Heterogeneous nuclear ribonucleoprotein D-like (hnrnpdl) in Danio rerio [Q7SXN2]

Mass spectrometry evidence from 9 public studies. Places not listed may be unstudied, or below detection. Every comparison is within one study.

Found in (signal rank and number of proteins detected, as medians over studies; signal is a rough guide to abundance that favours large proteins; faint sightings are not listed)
  endothelial cells  no. 240 of 2000 (1 study)
  testis  no. 190 of 1100 (1 study)
  liver  no. 500 of 5200 (1 study)
  eye  no. 460 of 2700 (1 study)
  PAC2 cells  no. 1200 of 6400 (1 study)
  gastrointestinal tract  no. 700 of 1700 (1 study)
  embryo  no. 1100 of 2700 (2 studies, 500 to 1700)
  sperm  no. 2900 of 4700 (1 study)

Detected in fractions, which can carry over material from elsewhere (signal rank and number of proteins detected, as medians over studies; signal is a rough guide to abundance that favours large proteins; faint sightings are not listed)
  retina photoreceptors, outer segments  no. 300 of 1000 (1 study)

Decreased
  zebrafish PAC2 embryonic cell line cultured cells | day 28 (late stationary phase) vs day 4 (early exponential phase) | 2x (n=3)